# Large ribosomal subunit protein uL11 (rpl-12) in Caenorhabditis elegans

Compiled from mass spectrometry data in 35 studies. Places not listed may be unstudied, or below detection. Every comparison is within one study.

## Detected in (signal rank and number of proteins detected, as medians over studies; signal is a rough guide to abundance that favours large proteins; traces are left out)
- whole worm; #13 of 1400 (1 study)
- adult worm; #19 of 2100 (1 study)
- gravid adult; #61 of 3400 (1 study)
- L4 larva; #66 of 3800 (2 studies, 32 to 99)
- gonad; #61 of 2500 (1 study)
- whole body; #86 of 4900 (10 studies, middle half 54 to 96)
- whole organism; #85 of 3800 (7 studies, 41 to 110)
- larva; #96 of 3300 (1 study)
- embryo; #78 of 1900 (1 study)
- intestine; #94 of 2100 (1 study)
- germline; #84 of 720 (1 study)
- whole animal; #270 of 4700 (4 studies, 66 to 520)
- dauer larva; #250 of 3100 (1 study)
- young adult; #310 of 3000 (4 studies, 67 to 610)

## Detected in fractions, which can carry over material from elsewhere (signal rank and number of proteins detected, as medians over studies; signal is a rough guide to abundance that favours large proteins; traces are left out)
- L4 larva, mitochondria; #16 of 5900 (1 study)
- whole animal, polysomes; #32 of 2900 (1 study)
- whole animal, insoluble fraction; #95 of 3900 (1 study)
- whole-animal lysate, soluble fraction; #170 of 4000 (1 study)
- whole-animal lysate, insoluble fraction; #210 of 2700 (1 study)
- larva, soluble fraction; #160 of 790 (1 study)

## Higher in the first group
- L3 larvae (exiting dauer) vs dauer larvae — whole daf-2(e1370) mutant Caenorhabditis elegans larvae — 3.5× (n=3)
- added Hsp16.2 vs no added chaperone — insoluble fraction of lysate from non-synchronized hsp-17 deletion Caenorhabditis elegans heated at 37 °C — 1.6× (n=4)
- added Sip1 vs no added chaperone — insoluble fraction of lysate from non-synchronized hsp-17 deletion Caenorhabditis elegans heated at 37 °C — 1.6× (n=4)

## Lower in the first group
- adult day 10 vs adult day 1 — single whole adult Caenorhabditis elegans worms — 4.8× (n=10)
- adult day 5 vs adult day 1 — single whole adult Caenorhabditis elegans worms — 4.4× (n=11)
- day 15 vs day 1 of adulthood, wild type — whole adult C. elegans worms — 2.5× (n=4)
- tif-1A RNAi vs control RNAi at adult day 12 — whole adult Caenorhabditis elegans worms fed E. coli HT115 — 1.7× (n=5)
- adult day 12 vs adult day 2, both control RNAi — whole adult Caenorhabditis elegans worms fed E. coli HT115 — 2× (n=5)